Title: 6430548M08Rikl (RIKEN cDNA 6430548M08 gene like), Rattus norvegicus

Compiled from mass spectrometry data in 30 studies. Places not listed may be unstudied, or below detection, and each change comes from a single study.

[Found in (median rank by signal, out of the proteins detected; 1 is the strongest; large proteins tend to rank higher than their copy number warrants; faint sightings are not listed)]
frontal cortex  rank 480 of 5800 (2 studies, 460 to 500)
cerebellum molecular layer  rank 520 of 5100 (1 study)
medial amygdala  rank 580 of 4500 (1 study)
visual cortex  rank 520 of 1900 (1 study)
neocortex  rank 680 of 3300 (1 study)
medial prefrontal cortex  rank 800 of 4500 (1 study)
hippocampus  rank 900 of 4600 (8 studies, middle half 810 to 1000)
cerebellar white matter  rank 1000 of 4900 (1 study)
nucleus accumbens  rank 1400 of 5900 (2 studies, 1000 to 1700)
spinal dorsal horn  rank 780 of 1700 (1 study)
brain  rank 1100 of 3300 (4 studies, 530 to 1500)
cerebral cortex  rank 1300 of 3900 (1 study)
trigeminal ganglion  rank 1800 of 4800 (1 study)
cortical neurons  rank 1800 of 4700 (1 study)
spinal cord  rank 2400 of 6700 (2 studies, 1900 to 2800)
cultured neuronal cells  rank 2700 of 6300 (1 study)
glomerulus  rank 3200 of 6200 (1 study)
submandibular gland  rank 3000 of 4700 (1 study)
NR8383 cells  rank 3600 of 6000 (1 study)
INS-1E cells  rank 5400 of 10000 (1 study)

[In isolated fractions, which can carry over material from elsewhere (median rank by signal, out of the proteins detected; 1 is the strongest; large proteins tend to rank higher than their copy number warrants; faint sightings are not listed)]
frontal cortex, synaptosomes  rank 530 of 6700 (1 study)
hippocampus, synaptoneurosomes  rank 690 of 3800 (1 study)

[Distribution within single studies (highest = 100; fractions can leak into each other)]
fractions of INS-1E cells: cytoplasm 100, whole 37, membranes 3

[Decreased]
rat alveolar macrophage NR8383 cells | iE-DAP with CDX vs iE-DAP alone | 1.5-fold (n=4)

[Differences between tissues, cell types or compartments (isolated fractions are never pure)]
Rattus norvegicus INS-1E cells | cytoplasm vs total lysate | 2.1-fold higher (n=3)
Rattus norvegicus INS-1E cells | membrane fraction vs total lysate | 13-fold lower (n=3)
Rattus norvegicus | tubules vs glomeruli, after ex vivo perifusion | 4-fold lower (n=3)